Title: GLYMA_01G132500 Non-specific lipid-transfer protein, Glycine max [I1J7P1]

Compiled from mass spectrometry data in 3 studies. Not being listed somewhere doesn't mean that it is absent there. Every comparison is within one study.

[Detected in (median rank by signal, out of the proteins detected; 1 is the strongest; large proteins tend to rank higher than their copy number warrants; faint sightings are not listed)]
- leaf: #290 of 4500 (2 studies, 240 to 340)
- radicle: #750 of 3100 (1 study)

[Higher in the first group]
- first trifoliate leaves of soybean (Williams 82) seedlings grown hydroponically; low phosphate vs high phosphate: 2.1x (n=3)